**Glioblastoma amplified sequence (Nipsnap2), Rattus norvegicus [Q5RK08]**

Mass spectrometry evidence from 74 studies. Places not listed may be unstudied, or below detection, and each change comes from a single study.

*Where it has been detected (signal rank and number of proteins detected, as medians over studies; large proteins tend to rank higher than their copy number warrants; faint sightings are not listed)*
heart left ventricle  #170 of 3300 (5 studies, 110 to 320)
cerebellum molecular layer  #230 of 5100 (1 study)
cerebral cortex  #210 of 3900 (1 study)
skeletal muscle  #200 of 3400 (1 study)
heart  #210 of 3200 (10 studies, middle half 190 to 230)
atrial cardiomyocytes  #260 of 4400 (1 study)
cerebellar white matter  #300 of 4900 (1 study)
tibialis anterior muscle  #140 of 640 (1 study)
frontal cortex  #430 of 5800 (2 studies, 200 to 670)
plantaris muscle  #240 of 1100 (1 study)
spinal cord  #630 of 6700 (2 studies, 320 to 940)
ovary  #390 of 2400 (1 study)
lung  #760 of 7600 (2 studies, 740 to 770)
trigeminal ganglion  #700 of 4800 (1 study)
cochlea  #500 of 2000 (1 study)
brain  #660 of 3300 (5 studies, 440 to 910)
neocortex  #660 of 3300 (1 study)
medial prefrontal cortex  #780 of 4500 (1 study)
hippocampus  #750 of 4200 (10 studies, middle half 630 to 950)
cardiomyocyte-neuron co-culture  #580 of 2500 (1 study)
spinal dorsal horn  #530 of 1700 (1 study)
ependymal cells  #430 of 1100 (1 study)
nucleus accumbens  #990 of 5900 (2 studies, 800 to 1200)
cultured neuronal cells  #1000 of 6300 (1 study)
thymus  #850 of 3800 (1 study)
submandibular gland  #970 of 4700 (1 study)
NR8383 cells  #1200 of 6000 (1 study)
medial amygdala  #1100 of 4500 (1 study)
kidney tubules  #1300 of 5900 (1 study)
kidney  #1300 of 6200 (4 studies, 610 to 2200)
testis  #1200 of 4400 (2 studies, 1000 to 1300)
INS-1E cells  #1500 of 6300 (2 studies, 1300 to 1600)
colon  #820 of 1800 (1 study)
biotube graft  #770 of 1600 (1 study)
bone marrow mesenchymal stromal cells  #1700 of 7300 (1 study)
cortical neurons  #1400 of 4700 (1 study)
glomerulus  #1600 of 6200 (1 study)
prostate  #1300 of 3900 (1 study)
PC12 cells  #1300 of 3700 (2 studies, 1100 to 1600)
visual cortex  #1000 of 1900 (1 study)
primitive heart tube  #2100 of 7100 (1 study)
neurointermediate lobe of pituitary  #2100 of 7000 (1 study)
cardiac fibroblasts  #1700 of 2800 (1 study)
INS-1 cells  #3100 of 5000 (1 study)
heart primordium  #4700 of 7200 (1 study)

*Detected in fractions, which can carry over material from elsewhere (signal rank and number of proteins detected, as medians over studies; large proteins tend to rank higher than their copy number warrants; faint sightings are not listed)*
heart, mitochondria  #140 of 790 (1 study)
hippocampus, synaptosomes  #260 of 2100 (1 study)
frontal cortex, synaptosomes  #460 of 6700 (1 study)
right ventricle, mitochondria  #290 of 2500 (1 study)
INS-1E cells, nucleus  #700 of 9300 (1 study)
INS-1E cells, membranes  #870 of 9300 (1 study)
striatum, membranes  #460 of 2400 (1 study)
hippocampus, synaptoneurosomes  #930 of 3800 (1 study)

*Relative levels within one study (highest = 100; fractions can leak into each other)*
skeletal muscle 100, kidney 34, lung 20, testis 13
fractions of INS-1E cells: nucleus 100, membranes 48, whole 25, cytoplasm 2

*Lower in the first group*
15 days vs day of myocardial infarction, untreated [heart tissue of rats]: 1.5× (n=3)

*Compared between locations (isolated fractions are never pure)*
brain vs liver [Rattus norvegicus]: quantified only in brain (n=3)
cardiac fibroblasts vs cardiomyocytes [Rattus norvegicus]: 6.7× lower (n=3)
defect callus with scaffold vs contralateral bone, diabetic rats, 21 days [femoral bone tissue of rats]: 1.7× higher (n=4)
cytoplasm vs total lysate [Rattus norvegicus INS-1E cells]: 25× lower (n=3)
membrane fraction vs total lysate [Rattus norvegicus INS-1E cells]: 1.6× higher (n=3)
nucleus vs total lysate [Rattus norvegicus INS-1E cells]: 3.8× higher (n=3)
kidney vs liver [Rattus norvegicus]: quantified only in kidney (n=3)
lung vs kidney [Rattus norvegicus]: 1.8× lower (n=4)
leg muscle vs kidney [Rattus norvegicus]: 3.1× higher (n=4)
testis vs kidney [Rattus norvegicus]: 2.5× lower (n=4)